## SYN3, Synapsin-3 in Homo sapiens

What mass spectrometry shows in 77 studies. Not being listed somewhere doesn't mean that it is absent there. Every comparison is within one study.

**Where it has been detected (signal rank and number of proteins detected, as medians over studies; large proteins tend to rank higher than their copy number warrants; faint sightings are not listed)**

entorhinal cortex	#520 of 4800 (1 study)
perirhinal cortex	#600 of 4900 (1 study)
white matter	#590 of 4000 (2 studies, 510 to 660)
cerebral cortex	#710 of 5500 (5 studies, 500 to 1300)
temporal cortex	#670 of 4800 (2 studies, 660 to 690)
frontal cortex	#620 of 3700 (5 studies, 360 to 1000)
premotor cortex	#660 of 3700 (1 study)
middle temporal gyrus	#650 of 3200 (1 study)
iPSC-derived cortical neurons	#810 of 4600 (1 study)
parietal cortex	#770 of 3700 (1 study)
CA1 region of hippocampus	#930 of 5300 (1 study)
sensorimotor cortex	#740 of 3200 (1 study)
amygdala	#600 of 1700 (1 study)
temporal lobe	#900 of 3800 (1 study)
dorsolateral prefrontal cortex	#820 of 2800 (1 study)
prefrontal cortex	#630 of 1600 (3 studies, 590 to 760)
motor cortex	#880 of 3000 (1 study)
occipital cortex	#1100 of 3800 (1 study)
hippocampus	#1100 of 4200 (3 studies, 570 to 1200)
brain	#1400 of 4300 (6 studies, 160 to 1800)
cerebellar cortex	#810 of 1500 (1 study)
substantia nigra	#1200 of 3200 (4 studies, 510 to 1400)
induced neurons	#1900 of 7600 (3 studies, 1700 to 5100)
hippocampal graft (Homo sapiens with Mus musculus)	#2000 of 7600 (1 study)
cortical organoids	#1700 of 4900 (4 studies, 1200 to 2200)
iPSC-derived neurons	#2100 of 7500 (2 studies, 1900 to 2400)
cerebellum	#1500 of 3700 (5 studies, 960 to 2100)
Purkinje cells	#1500 of 3400 (1 study)
iPSC-derived dopaminergic neurons	#2400 of 8800 (1 study)
olfactory bulb	#1400 of 2700 (1 study)
neurons	#2300 of 5800 (1 study)
meninges	#1500 of 2400 (1 study)
VL-17A cells	#2700 of 6100 (1 study)
brainstem	#2200 of 4000 (1 study)
iPSC-derived midbrain dopaminergic neurons	#3200 of 6800 (2 studies, 2600 to 3800)
cerebral organoids	#3300 of 6500 (4 studies, 2100 to 4100)
telencephalic organoids	#3100 of 5900 (1 study)
dentate gyrus	#3200 of 4900 (1 study)
double-positive cells	#3700 of 5800 (1 study)
iPSC-derived neural cells	#4600 of 8300 (1 study)
induced pluripotent stem cells	#4900 of 9600 (2 studies, 3900 to 6000)
2-cell embryo	#4000 of 6100 (1 study)
iPSC-derived neuronal cells	#4600 of 7600 (1 study)

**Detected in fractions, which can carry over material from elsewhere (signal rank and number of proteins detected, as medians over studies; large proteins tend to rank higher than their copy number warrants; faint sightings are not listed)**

iPSC-derived motor neurons, synaptosomes	#110 of 3300 (1 study)
angular gyrus, sarkosyl-insoluble fraction	#270 of 7500 (1 study)
frontal cortex, extracellular matrix	#220 of 900 (1 study)
cerebral cortex, synaptoneurosomes	#610 of 5400 (1 study)
cerebral cortex, insoluble fraction	#290 of 1200 (1 study)
angular gyrus, Sarkosyl-soluble fraction	#540 of 4000 (1 study)
hippocampus, lysis buffer extract	#820 of 4300 (1 study)
fetal cortex cerebroids, soluble ECM fraction	#690 of 2800 (1 study)
hippocampus, RIPA buffer extract	#1000 of 4200 (1 study)

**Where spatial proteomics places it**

plasma membrane (UniProt gives cytoplasmic vesicle and secretory vesicle)	iNeurons

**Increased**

day 70 vs day 0 of differentiation, in human cerebral organoids derived from stem cells: 1.7-fold (n=4)
day 120 vs day 0 of differentiation, in human cerebral organoids derived from stem cells: 2.2-fold (n=4)
cortical organoids (IDMA medium) vs undifferentiated iPSCs, in 10-week cortical organoids differentiated from human induced pluripotent stem cells vs human induced pluripotent stem cells (UCLiOO017-A-1 line): 18-fold (n=3)
cortical organoids (BrainPhys medium) vs undifferentiated iPSCs, in 10-week cortical organoids differentiated from human induced pluripotent stem cells vs human induced pluripotent stem cells (UCLiOO017-A-1 line): 27-fold (n=3)
Ngn2-induced neurons (18 days) vs hiPSCs, in human hiPSC-derived Ngn2-induced neurons vs human hiPSCs: 62-fold (n=2)
day 1 vs day 0 of neuronal differentiation, in H9 human embryonic stem cells differentiating into induced neurons by NGN2 induction: 2-fold (n=2)
day 2 vs day 0 of neuronal differentiation, in H9 human embryonic stem cells differentiating into induced neurons by NGN2 induction: 3-fold (n=2)
9 days of differentiation vs undifferentiated iPSCs, in human iPSC-derived NGN2-induced glial-free excitatory neurons (igNeurons) differentiated from iPSCs: 14-fold (n=3)
day 15 vs day 9 of differentiation, in human iPSC-derived NGN2-induced glial-free excitatory neurons (igNeurons) differentiated from iPSCs: 1.5-fold (n=3)
day 40 neurons vs undifferentiated iPSCs, in human iPSC-derived NGN2-induced glial-free excitatory neurons (igNeurons) differentiated from iPSCs: 47-fold (n=3)
day 7 of neuronal induction vs undifferentiated iPSCs, in human iPSC-derived cells carrying doxycycline-inducible NGN2, cultured feeder-free: quantified only in Day 7 neurons (n=3)
day 14 of neuronal induction vs undifferentiated iPSCs, in human iPSC-derived cells carrying doxycycline-inducible NGN2, cultured feeder-free: quantified only in Day 14 neurons (n=3)
iPSC 201B7 vs parental dermal fibroblasts, in human induced pluripotent stem cells 201B7 vs human dermal fibroblasts HDF1388 in culture: quantified only in iPSC (n=3)
day 10 of neuronal differentiation vs undifferentiated iPSCs, in human KOLF2.1J iPSCs differentiated into neurons in culture: 3.1-fold (n=5)
day 14 of neuronal differentiation vs undifferentiated iPSCs, in human KOLF2.1J iPSCs differentiated into neurons in culture: 5.7-fold (n=5)
day 21 of neuronal differentiation vs undifferentiated iPSCs, in human KOLF2.1J iPSCs differentiated into neurons in culture: 11-fold (n=5)
day 28 of neuronal differentiation vs undifferentiated iPSCs, in human KOLF2.1J iPSCs differentiated into neurons in culture: 17-fold (n=5)
day 60 vs day 40, in intact dorsal forebrain-enriched telencephalic organoids grown from human H9 embryonic stem cells: 2-fold (n=3)

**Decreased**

embryoid body differentiation vs undifferentiated stem cells, in embryoid bodies differentiated from human H9 embryonic stem cells vs human H9 embryonic stem cells: 1.7-fold (n=3)
day 8 vs day 0 of neuronal differentiation, in H9 human embryonic stem cells differentiating into induced neurons by NGN2 induction: 1.9-fold (n=2)
day 10 vs day 0 of neuronal differentiation, in H9 human embryonic stem cells differentiating into induced neurons by NGN2 induction: 2.5-fold (n=2)
day 12 vs day 0 of neuronal differentiation, in H9 human embryonic stem cells differentiating into induced neurons by NGN2 induction: 2.1-fold (n=2)
day 4 of differentiation vs day 0 iPSCs, in human Ff-I01 iPSCs differentiated into hepatocyte-like cells in 2D culture: 5.7-fold (n=2)
day 7 of differentiation vs day 0 iPSCs, in human Ff-I01 iPSCs differentiated into hepatocyte-like cells in 2D culture: 10-fold (n=3)
day 9 of differentiation vs day 0 iPSCs, in human Ff-I01 iPSCs differentiated into hepatocyte-like cells in 2D culture: 11-fold (n=3)
day 11 of differentiation vs day 0 iPSCs, in human Ff-I01 iPSCs differentiated into hepatocyte-like cells in 2D culture: 11-fold (n=3); this study has 3 more such comparisons
day 120 vs day 40 in hSYN1::dTomato+ neurons, in hSYN1::dTomato-positive cells FACS-sorted from telencephalic organoids grown from human H9 dual reporter stem cells: 3.9-fold (n=3)
day 120 vs day 90, in intact dorsal forebrain-enriched telencephalic organoids grown from human H9 embryonic stem cells: 1.5-fold (n=3)
semantic dementia vs non-demented controls, in laser-microdissected grey matter of temporal cortex from human post-mortem brain: 1.6-fold (n=22)
100 mM ethanol for 48 h vs untreated, in human VL-17A cells (HepG2 derivative overexpressing alcohol dehydrogenase and CYP2E1): 1.5-fold (n=5)

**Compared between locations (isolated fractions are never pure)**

density fraction 4 (endo-lysosomal-enriched EVs) vs fraction 1 (plasma membrane-enriched EVs), in extracellular vesicles isolated by density gradient from postmortem brain tissue of individuals with Alzheimer's disease: 1.5-fold higher (n=8)
isolated cerebral vessels vs bulk cortical tissue, in cortical brain tissue of healthy adult humans: 6.4-fold lower (n=4)
neurites vs somata, wild-type ZNF804A, in Homo sapiens iPSC-derived cortical neurons: 2.7-fold lower (n=5)
hSYN1::dTomato+ neurons vs SOX2::EGFP+ progenitors at day 40, in Homo sapiens: 6.4-fold higher (n=3)
hSYN1::dTomato+ neurons vs SOX2::EGFP+ progenitors at day 60, in Homo sapiens: 6.6-fold higher (n=3)
white matter vs cortex in control brain, in laser-microdissected formalin-fixed post-mortem human brain tissue: 11-fold lower (n=3)

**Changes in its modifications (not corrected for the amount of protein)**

S447 phosphorylation (O14994): 1 day vs 0 min of differentiation, in human pluripotent stem cells differentiating into cerebral organoids: 1.6-fold lower (n=4)
S447 phosphorylation (O14994): 4 days vs 0 min of differentiation, in human pluripotent stem cells differentiating into cerebral organoids: 5.5-fold lower (n=4)
S447 phosphorylation (O14994): 8 days vs 0 min of differentiation, in human pluripotent stem cells differentiating into cerebral organoids: 5.6-fold lower (n=4)
S455 phosphorylation (O14994): 1 day vs 0 min of differentiation, in human pluripotent stem cells differentiating into cerebral organoids: 1.6-fold lower (n=4)
S455 phosphorylation (O14994): 4 days vs 0 min of differentiation, in human pluripotent stem cells differentiating into cerebral organoids: 5.2-fold lower (n=4)
S455 phosphorylation (O14994): 8 days vs 0 min of differentiation, in human pluripotent stem cells differentiating into cerebral organoids: 6.6-fold lower (n=4)
S475 phosphorylation (O14994): 4 days vs 0 min of differentiation, in human pluripotent stem cells differentiating into cerebral organoids: 1.6-fold lower (n=4)
S475 phosphorylation (O14994): 8 days vs 0 min of differentiation, in human pluripotent stem cells differentiating into cerebral organoids: 1.7-fold lower (n=4)
S484 phosphorylation (O14994): 1 day vs 0 min of differentiation, in human pluripotent stem cells differentiating into cerebral organoids: 1.4-fold lower (n=4)
S484 phosphorylation (O14994): 4 days vs 0 min of differentiation, in human pluripotent stem cells differentiating into cerebral organoids: 3.1-fold lower (n=4)
S484 phosphorylation (O14994): 8 days vs 0 min of differentiation, in human pluripotent stem cells differentiating into cerebral organoids: 3.5-fold lower (n=4)
S495 phosphorylation (O14994): 4 days vs 0 min of differentiation, in human pluripotent stem cells differentiating into cerebral organoids: 3.9-fold lower (n=4)
S495 phosphorylation (O14994): 8 days vs 0 min of differentiation, in human pluripotent stem cells differentiating into cerebral organoids: 5-fold lower (n=4)